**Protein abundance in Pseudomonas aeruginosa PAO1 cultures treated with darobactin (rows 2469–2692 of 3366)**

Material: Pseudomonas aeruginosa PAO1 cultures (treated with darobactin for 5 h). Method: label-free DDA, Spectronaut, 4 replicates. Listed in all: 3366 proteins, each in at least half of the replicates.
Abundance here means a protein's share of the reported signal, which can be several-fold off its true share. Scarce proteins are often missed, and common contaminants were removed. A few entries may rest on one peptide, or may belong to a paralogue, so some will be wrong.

Gene	Protein name	Abundance (ppm)	Seen in
murB	UDP-N-acetylenolpyruvoylglucosamine reductase	22	4/4
glcE	Glycolate oxidase subunit GlcE	22	3/4
PA0602	Probable binding protein component of ABC transporter	22	4/4
csd	Probable cysteine desulfurase	22	4/4
dctP	C4-dicarboxylate-binding periplasmic protein DctP	22	4/4
holA	DNA polymerase III subunit delta	22	4/4
sfsA	Sugar fermentation stimulation protein homolog	22	4/4
PA3631	Sulphur transport domain-containing protein	22	4/4
PA3754	Nudix hydrolase domain-containing protein	22	4/4
PA5440	Probable peptidase	22	3/4
phuR	Heme/hemoglobin uptake outer membrane receptor PhuR	22	4/4
rimI	[Ribosomal protein bS18]-alanine N-acetyltransferase	22	4/4
PA2010	Probable transcriptional regulator	22	4/4
PA4948	tRNA threonylcarbamoyladenosine biosynthesis protein TsaE	22	4/4
prtR	HTH-type transcriptional regulator PrtR	22	4/4
PA2705	VWA domain-containing protein	22	4/4
potA2	Spermidine/putrescine import ATP-binding protein PotA 2	22	4/4
PA0073	Probable ATP-binding component of ABC transporter	22	4/4
fdhA	Glutathione-independent formaldehyde dehydrogenase	22	4/4
pabC	aminodeoxychorismate lyase	22	4/4
PA1733	Peptidase	22	4/4
PA4707	Probable permease of ABC transporter	21	4/4
PA2417	Probable transcriptional regulator	21	4/4
PA3454	Probable acyl-CoA thiolase	21	4/4
PA1126	DUF4234 domain-containing protein	21	4/4
PA3905	DUF4123 domain-containing protein	21	4/4
PA3122	Probable transcriptional regulator	21	4/4
popB	Translocator protein PopB	21	4/4
ureB	Urease subunit beta	21	4/4
PA1944	ATP-grasp domain-containing protein	21	4/4
PA5329	Thioesterase domain-containing protein	21	4/4
hpcG	2-oxo-hept-3-ene-1,7-dioate hydratase	21	4/4
PA0471	Probable transmembrane sensor	21	4/4
PA5104	HutD family protein	21	4/4
mtgA	Biosynthetic peptidoglycan transglycosylase	21	4/4
PA0052	Cupin domain-containing protein	21	4/4
hpaC	4-hydroxyphenylacetate 3-monooxygenase reductase component	21	4/4
PA1181	Diguanylate cyclase	21	3/4
PA1841	YbaK/aminoacyl-tRNA synthetase-associated domain-containing protein	21	4/4
PA0295	Probable periplasmic polyamine binding protein	21	4/4
holC	DNA polymerase III subunit chi	21	4/4
PA0314	L-cysteine transporter of ABC system FliY	21	4/4
PA1669	Type VI secretion system membrane subunit TssM	21	4/4
PA3419	UPF0162 protein PA3419	21	4/4
PA5188	Probable 3-hydroxyacyl-CoA dehydrogenase	21	4/4
PA0799	Probable helicase	21	4/4
mvfR	Multiple virulence factor regulator MvfR	21	4/4
rlmM	Ribosomal RNA large subunit methyltransferase M	21	4/4
PA2896	Probable sigma-70 factor, ECF subfamily	21	4/4
PA5397	4-vinyl reductase 4VR domain-containing protein	21	3/4
mexC	Resistance-Nodulation-Cell Division (RND) multidrug efflux membrane fusion protein MexC	21	4/4
ubiX	Flavin prenyltransferase UbiX	21	4/4
PA0072	Uncharacterized protein	21	4/4
PA0797	Probable transcriptional regulator	21	4/4
pelB	PelB	21	4/4
PA0988	Uncharacterized protein	21	4/4
PA3858	Probable amino acid-binding protein	21	4/4
PA1853	Probable transcriptional regulator	21	4/4
dgt2	Deoxyguanosinetriphosphate triphosphohydrolase-like protein	21	4/4
PA4059	Methyltransferase	21	4/4
PA1407	S-adenosylmethionine-dependent methyltransferase domain-containing protein	21	4/4
PA1926	YcaO domain-containing protein	21	4/4
wspB	CheW-like domain-containing protein	21	4/4
tilS	tRNA(Ile)-lysidine synthase	21	3/4
PA3888	Probable permease of ABC transporter	21	4/4
bkdR	Bkd operon transcriptional regulator	21	3/4
PA3808	Uncharacterized protein PA3808	20	3/4
PA1488	FAD/NAD(P)-binding domain-containing protein	20	4/4
PA2855	Uncharacterized protein	20	2/4
PA1193	DNA-3-methyladenine glycosylase I	20	4/4
PA0743	NAD-dependent L-serine dehydrogenase	20	4/4
fliI	Flagellum-specific ATP synthase	20	4/4
rnhB	Ribonuclease HII	20	4/4
PA1652	Transmembrane protein	20	4/4
PA2650	Methyltransferase type 11 domain-containing protein	20	4/4
PA5401	Electron transfer flavoprotein alpha/beta-subunit N-terminal domain-containing protein	20	3/4
PA5177	Probable hydrolase	20	4/4
PA5149	Oxidoreductase	20	4/4
PA2332	Probable transcriptional regulator	20	4/4
PA3670	Uncharacterized protein	20	4/4
PA3695	Serine aminopeptidase S33 domain-containing protein	20	4/4
phhR	HTH-type transcriptional regulatory protein TyrR	20	4/4
PA5473	PhoU domain-containing protein	20	3/4
rocA1	Two-component response regulator RocA1	20	4/4
PA0571	DUF4375 domain-containing protein	20	4/4
PA4504	Probable permease of ABC transporter	20	4/4
PA3932	Probable transcriptional regulator	20	4/4
spuA	Probable glutamine amidotransferase	20	4/4
trpD	Anthranilate phosphoribosyltransferase	20	4/4
carP	Calcium-regulated beta-propeller protein CarP	20	4/4
PA1516	2-oxo-4-hydroxy-4-carboxy-5-ureidoimidazoline decarboxylase	20	4/4
PA2567	Cyclic di-GMP phosphodiesterase PA2567	20	4/4
PA0855	DUF2804 domain-containing protein	20	4/4
PA1736	Probable acyl-CoA thiolase	20	4/4
PA3230	N-acetyltransferase	20	4/4
PA1940	Catalase core domain-containing protein	20	4/4
PA0360	Sel1 repeat family protein	20	4/4
PA0169	diguanylate cyclase	20	4/4
PA4673.10	Helix-destabilizing protein	20	4/4
PA2266	Probable cytochrome c	20	3/4
PA4162	Probable short-chain dehydrogenase	20	4/4
PA3985	DUF218 domain-containing protein	19	4/4
xerC	Tyrosine recombinase XerC	19	4/4
PA2872	CHAD domain-containing protein	19	4/4
pslH	PslH	19	4/4
eutC	Ethanolamine ammonia-lyase small subunit	19	4/4
PA2504	DUF2185 domain-containing protein	19	4/4
uvrC	UvrABC system protein C	19	4/4
PA5196	Putative ATP-dependent zinc protease domain-containing protein	19	4/4
PA5247	UPF0178 protein PA5247	19	4/4
PA1649	Probable short-chain dehydrogenase	19	4/4
PA4879	AsmA domain-containing protein	19	4/4
tyrS1	Tyrosine--tRNA ligase 1	19	4/4
PA0851	Tryptophan synthase beta chain-like PALP domain-containing protein	19	4/4
PA2366	Uricase PuuD	19	4/4
PA2464	Secreted protein	19	4/4
PA4796	Glycine cleavage system protein H	19	4/4
PA3892	Membrane fusion protein biotin-lipoyl like domain-containing protein	19	4/4
PA2790	Lipoprotein	19	4/4
PA4032	Probable two-component response regulator	19	4/4
PA1668	Type IV / VI secretion system DotU domain-containing protein	19	4/4
PA5430	Sulphur transport domain-containing protein	19	4/4
PA3205	LTXXQ domain protein	19	3/4
PA4170	FAD/NAD(P)-binding domain-containing protein	19	4/4
ampDh3	N-acetylmuramoyl-L-alanine amidase	19	4/4
PA2198	ABM domain-containing protein	19	4/4
pslL	Acyltransferase 3 domain-containing protein	19	4/4
PA1759	Probable transcriptional regulator	19	4/4
cobT	Nicotinate-nucleotide--dimethylbenzimidazole phosphoribosyltransferase	19	4/4
PA0704	Probable amidase	19	4/4
PA0663	Transmembrane protein	19	4/4
PA1026	Transcription elongation factor GreAB	19	4/4
PA0339	NRDE family protein	19	4/4
glnE	Bifunctional glutamine synthetase adenylyltransferase/adenylyl-removing enzyme	19	4/4
xcpP	Type II secretion system protein N	19	4/4
PA0601	Probable two-component response regulator	19	4/4
cobB2	NAD-dependent protein deacylase 2	18	4/4
PA3130	Acyl-CoA thioesterase	18	4/4
tsi6	Immune protein Tsi6	18	4/4
PA0535	Probable transcriptional regulator	18	4/4
PA0243	Probable transcriptional regulator	18	4/4
PA4780	non-specific serine/threonine protein kinase	18	4/4
cobL	Precorrin-6Y C(5,15)-methyltransferase [decarboxylating]	18	4/4
PA1215	AMP-dependent synthetase/ligase domain-containing protein	18	4/4
PA0356	HDOD domain-containing protein	18	4/4
PA4398	histidine kinase	18	4/4
PA0333	NAD-dependent epimerase/dehydratase domain-containing protein	18	4/4
PA1128	Probable transcriptional regulator	18	4/4
PA1572	ATP-NAD kinase	18	4/4
PA0925	DUF306 domain-containing protein	18	4/4
PA1831	Histidine phosphatase family protein	18	4/4
PA0876	Probable transcriptional regulator	18	4/4
PA4535	DUF1780 domain-containing protein	18	4/4
PA5109	DUF924 domain-containing protein	18	4/4
PA4533	FAD/FMN-containing dehydrogenase	18	4/4
PA3757	Probable transcriptional regulator	18	4/4
cobB	Hydrogenobyrinate a,c-diamide synthase	18	4/4
wbpX	Glycosyltransferase WbpX	18	4/4
mobA	Molybdenum cofactor guanylyltransferase	18	4/4
nhaB	Na(+)/H(+) antiporter NhaB	18	4/4
nuoM	NADH-quinone oxidoreductase subunit M	18	4/4
PA2271	Acetyltransferase PA2271	18	4/4
flgL	Flagellar hook-associated protein type 3 FlgL	18	4/4
PA1218	Phytanoyl-CoA dioxygenase family protein	18	4/4
PA1330	Probable short-chain dehydrogenase	18	4/4
PA2608	Sulfurtransferase	18	3/4
rluA	Dual-specificity RNA pseudouridine synthase RluA	18	4/4
amiC	Aliphatic amidase expression-regulating protein	18	4/4
PA1997	Probable AMP-binding enzyme	18	4/4
PA3951	NYN domain-containing protein	18	4/4
PA4312	DUF2334 domain-containing protein	18	4/4
PA0559	NAD(P)/FAD-dependent oxidoreductase	18	4/4
PA2040	Probable glutamine synthetase	18	4/4
rmd	GDP-6-deoxy-D-mannose reductase	18	4/4
PA3889	Glycine-betaine-binding protein	17	4/4
rmuC	DNA recombination protein RmuC homolog	17	4/4
aph	Aminoglycoside 3'-phosphotransferase	17	4/4
glcC	Transcriptional regulator GlcC	17	3/4
PA3921	Probable transcriptional regulator	17	4/4
PA2201	Uncharacterized protein	17	4/4
PA1088	Methyltransferase domain-containing protein	17	4/4
kup	Probable potassium transport system protein Kup	17	4/4
PA4026	Probable acetyltransferase	17	4/4
bioC	Malonyl-[acyl-carrier protein] O-methyltransferase	17	4/4
pmtA	Phospholipid methyltransferase	17	4/4
PA2980	UPF0434 protein PA2980	17	4/4
PA5194	Phosphatidic acid phosphatase type 2/haloperoxidase domain-containing protein	17	4/4
PA1354	YCII-related domain-containing protein	17	4/4
PA3426	Probable enoyl CoA-hydratase/isomerase	17	4/4
PA1052	Glycerate kinase	17	4/4
nalC	NalC	17	4/4
PA4616	Probable c4-dicarboxylate-binding protein	17	4/4
rubA1	Rubredoxin-1	17	3/4
PA1296	Probable 2-hydroxyacid dehydrogenase	17	4/4
PA3354	DUF2064 domain-containing protein	17	4/4
PA3895	Probable transcriptional regulator	17	4/4
lpxO1	Lipopolysaccharide biosynthetic protein LpxO1	17	4/4
PA1535	Probable acyl-CoA dehydrogenase	17	4/4
PA2367	Type VI secretion system tube protein Hcp	17	3/4
PA2895	Anti-sigma factor SbrR	17	4/4
PA0480	Probable hydrolase	17	3/4
PA1965	Lipoprotein	17	4/4
PA0569	SMI1/KNR4 family protein	17	3/4
PA2789	Transmembrane protein	17	4/4
cti	Cis/trans isomerase	17	4/4
PA1630	Probable transcriptional regulator	17	4/4
PA4327	Tetratricopeptide repeat protein	17	4/4
PA3933	Probable choline transporter	17	4/4
PA0120	Probable transcriptional regulator	17	4/4
PA3748	HlyC/CorC family transporter	17	4/4
PA2802	Probable transcriptional regulator	17	4/4
PA2542	Translocation/assembly module TamB	17	4/4
PA0267	Response regulator	17	4/4
PA1667	Type VI secretion system baseplate subunit TssK	17	4/4
PA1617	Probable AMP-binding enzyme	17	4/4
mttC	Secretion protein MttC	17	4/4
PA2032	Probable transcriptional regulator	17	4/4
PA0172	HAMP domain-containing protein	16	4/4
PA3900	Probable transmembrane sensor	16	2/4
PA2121	Probable transcriptional regulator	16	4/4
PA0542	DUF1090 domain-containing protein	16	4/4
PA4181	B3/B4 tRNA-binding domain-containing protein	16	4/4
PA4492	DUF2135 domain-containing protein	16	4/4
PA0178	Chemotaxis protein CheA	16	4/4